# GC, Vitamin D-binding protein, Bos taurus [Q3MHN5]

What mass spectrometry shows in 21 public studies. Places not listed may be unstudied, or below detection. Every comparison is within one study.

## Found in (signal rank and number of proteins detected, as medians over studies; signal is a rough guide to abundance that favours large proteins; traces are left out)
- blood serum; rank 12 of 400 (1 study)
- vitreous humor; rank 35 of 1200 (1 study)
- blood plasma; rank 15 of 180 (1 study)
- corpus luteum; rank 66 of 1700 (1 study)
- milk (Bos mutus with Bos taurus); rank 35 of 410 (1 study)
- milk; rank 50 of 410 (2 studies, 40 to 59)
- testis; rank 170 of 4400 (1 study)
- long bone; rank 26 of 90 (1 study)
- kefir (microbial community with Bos taurus); rank 61 of 390 (1 study)
- sour cream (microbial community with Bos taurus); rank 71 of 400 (1 study)
- cottage cheese (microbial community with Bos taurus); rank 110 of 700 (1 study)
- anterior pituitary; rank 490 of 3800 (1 study)
- rumen epithelium; rank 530 of 3000 (1 study)
- skeletal muscle; rank 300 of 940 (1 study)
- peripheral blood lymphocytes; rank 550 of 1900 (1 study)
- submandibular gland; rank 740 of 3100 (1 study)
- Brie cheese (microbial community with Bos taurus); rank 500 of 1400 (1 study)
- yogurt (microbial community with Bos taurus); rank 340 of 580 (1 study)
- cumulus cells; rank 1200 of 2100 (1 study)

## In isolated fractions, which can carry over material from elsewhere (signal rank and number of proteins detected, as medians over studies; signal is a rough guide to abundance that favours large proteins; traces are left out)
- fetal bovine serum, small extracellular vesicles; rank 9 of 800 (1 study)
- blood serum, filter-retained particles; rank 23 of 1100 (1 study)
- uterine fluid, extracellular vesicles; rank 73 of 2100 (1 study)
- endometrium, decellularized extracellular matrix; rank 89 of 1900 (1 study)
- ovarian medulla, decellularized extracellular matrix; rank 120 of 2200 (1 study)
- oviduct, decellularized extracellular matrix; rank 150 of 2500 (1 study)
- infant formula, extracellular vesicles; rank 79 of 480 (1 study)
- ovarian cortex, decellularized extracellular matrix; rank 220 of 1900 (1 study)
- milk, extracellular vesicles; rank 120 of 490 (1 study)
- heart, mitochondria; rank 520 of 3500 (1 study)

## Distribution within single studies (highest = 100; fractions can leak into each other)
- ovarian medulla decellularized extracellular matrix 100, endometrium decellularized extracellular matrix 98, oviduct decellularized extracellular matrix 74, ovarian cortex decellularized extracellular matrix 31

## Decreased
- heat inactivation after EV depletion vs no heat inactivation, in small extracellular vesicles isolated by ultracentrifugation from foetal bovine serum: 2.6x (n=3)
- heat inactivation after EV depletion vs heat inactivation before EV depletion, in small extracellular vesicles isolated by ultracentrifugation from foetal bovine serum: 4x (n=3)

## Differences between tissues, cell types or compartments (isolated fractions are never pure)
- ovarian cortex vs ovarian medulla, in Bos taurus decellularized extracellular matrix: 2.7x lower (n=10)